**VMA4, V-type proton ATPase subunit E in Saccharomyces cerevisiae**

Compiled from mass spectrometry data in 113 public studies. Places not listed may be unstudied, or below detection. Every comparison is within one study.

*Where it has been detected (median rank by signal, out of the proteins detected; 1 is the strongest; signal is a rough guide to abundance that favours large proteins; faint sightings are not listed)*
  colonies; no. 170 of 2500 (1 study)
  cultured cells; no. 210 of 2800 (96 studies, middle half 150 to 280)
  meiotic cells; no. 210 of 2600 (1 study)
  yeast bread (Triticum aestivum with Saccharomyces cerevisiae); no. 910 of 1400 (1 study)

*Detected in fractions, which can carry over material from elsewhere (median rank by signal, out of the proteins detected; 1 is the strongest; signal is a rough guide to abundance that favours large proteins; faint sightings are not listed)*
  cultured cells, vacuoles; no. 14 of 1600 (4 studies, 3 to 24)
  cultured cells, soluble fraction; no. 200 of 2200 (4 studies, 160 to 500)
  cultured cells, vacuolar membrane; no. 220 of 2600 (1 study)
  cultured cells, nucleus; no. 250 of 3300 (1 study)
  cultured cells, 6,000 g pellet; no. 310 of 4000 (1 study)
  cultured cells, cytosol; no. 270 of 2600 (1 study)
  cultured cells, 12,000 g pellet; no. 360 of 3600 (1 study)
  cultured cells, insoluble fraction; no. 400 of 3000 (2 studies, 350 to 440)
  cultured cells, 3,000 g pellet; no. 490 of 3900 (1 study)
  cultured cells, 1,000 g pellet; no. 510 of 3900 (1 study)
  cultured cells, crude membranes; no. 510 of 3500 (1 study)
  cultured cells, 24,000 g pellet; no. 530 of 3400 (1 study)
  cultured cells, mitochondria; no. 810 of 2900 (4 studies, 360 to 960)
  cultured cells, 78,000 g pellet; no. 820 of 2800 (1 study)
  cultured cells, chromatin; no. 1100 of 4300 (2 studies, 940 to 1200)

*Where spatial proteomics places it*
  vacuole; yeast cells

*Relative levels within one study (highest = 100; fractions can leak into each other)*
  fractions of cultured cells: whole 100, crude membranes 26, carbonate-washed membranes 8, ER membranes, Rtn1 immunoisolation 5
  fractions of cultured cells: cytosol 100, 6,000 g pellet 86, 3,000 g pellet 65, 12,000 g pellet 56, down to 78,000 g pellet 15

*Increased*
  Saccharomyces cerevisiae chemostat cultures at dilution rate 0.2 per hour | nitrogen limitation (C/N 30) vs carbon limitation | 1.7x (n=2)
  Saccharomyces cerevisiae chemostat cultures at dilution rate 0.2 per hour | nitrogen limitation (C/N 50) vs carbon limitation | 1.7x (n=2)
  chromatin fraction of alpha-factor G1-arrested Saccharomyces cerevisiae cells | Zeocin vs untreated, in wild-type cells | 1.5x (n=3)
  Saccharomyces cerevisiae cells | 42 °C for 60 min vs 25 °C, Hsf1-depleted Msn2/4-deleted cells | 1.5x (n=3)
  clarified lysate of Saccharomyces cerevisiae BY4742 cells from log-phase culture | desiccated and rehydrated soluble fraction vs total lysate | 1.6x (n=3)

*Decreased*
  Saccharomyces cerevisiae cells | 37 °C for 60 min vs 25 °C, Hsf1-depleted Msn2/4-deleted cells | 1.5x (n=3)
  sucrose gradient fractions of formaldehyde-crosslinked cytoplasmic extracts from Saccharomyces cerevisiae BY4741 cells | 0.45 mM H2O2 (15 min) vs untreated, monosome fraction | 4.2x (n=4)

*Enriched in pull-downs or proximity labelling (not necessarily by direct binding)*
  anti-GFP pull-downs from rapamycin-treated Saccharomyces cerevisiae cells | eGFP-Atg8 pull-down (wild-type Ede1) vs untagged control | 2.2x (n=4)

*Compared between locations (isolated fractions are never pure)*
  Saccharomyces cerevisiae cells expressing Elo3 bait grown in SCD complete medium | Elo3-isolated ER membranes vs whole cell lysate | 4.2x lower (n=3)
  Saccharomyces cerevisiae cells expressing Rtn1 bait grown in SCD complete medium | Rtn1-isolated ER membranes vs whole cell lysate | 4.4x lower (n=3)